**CTHT_0047230 (Anaphase-promoting complex subunit 4-like WD40 domain-containing protein), Chaetomium thermophilum**

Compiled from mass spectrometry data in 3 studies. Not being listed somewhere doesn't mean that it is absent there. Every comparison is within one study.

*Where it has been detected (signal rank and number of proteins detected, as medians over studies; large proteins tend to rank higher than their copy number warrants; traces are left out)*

cultured cells	no. 1800 of 5000 (1 study)
mycelium	no. 1600 of 3700 (1 study)

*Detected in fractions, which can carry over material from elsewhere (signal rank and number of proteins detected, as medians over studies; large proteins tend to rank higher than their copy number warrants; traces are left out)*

cultured cells, high-molecular-weight SEC fractions	no. 710 of 3000 (1 study)